PA14_38220 – Putative siderophore-interacting protein, Pseudomonas aeruginosa

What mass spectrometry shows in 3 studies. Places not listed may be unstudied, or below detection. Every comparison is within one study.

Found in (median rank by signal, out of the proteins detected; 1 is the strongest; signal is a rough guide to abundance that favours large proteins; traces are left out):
pellicle biofilm; no. 1100 of 1800 (1 study)

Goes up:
10 µM calprotectin vs untreated, in Pseudomonas aeruginosa PA14 cells grown in metal-replete chemically defined medium: 1.9× (n=5)
10 h vs 1 h of growth, in Pseudomonas aeruginosa PA14 liquid cultures: 2.8× (n=4)

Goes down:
3 h vs 1 h of growth, in Pseudomonas aeruginosa PA14 liquid cultures: 1.9× (n=4)
6 h vs 1 h of growth, in Pseudomonas aeruginosa PA14 liquid cultures: 1.9× (n=4)